== P0410E01.39-1 (Os01g0614700 protein) in Oryza sativa ==

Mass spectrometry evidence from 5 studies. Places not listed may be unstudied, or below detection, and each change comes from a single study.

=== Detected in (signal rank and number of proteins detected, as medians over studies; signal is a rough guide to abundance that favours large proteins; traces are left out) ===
- seed; rank 1300 of 6000 (1 study)
- seedling; rank 2000 of 4200 (1 study)
- shoot; rank 2300 of 4300 (1 study)
- leaf; rank 3200 of 7800 (3 studies, 2000 to 5000)
- shoot (Oryza sativa with Rhizoctonia solani); rank 2400 of 4300 (1 study)

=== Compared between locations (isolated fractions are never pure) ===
- seed vs leaf — Oryza sativa — 3.3-fold higher (n=3)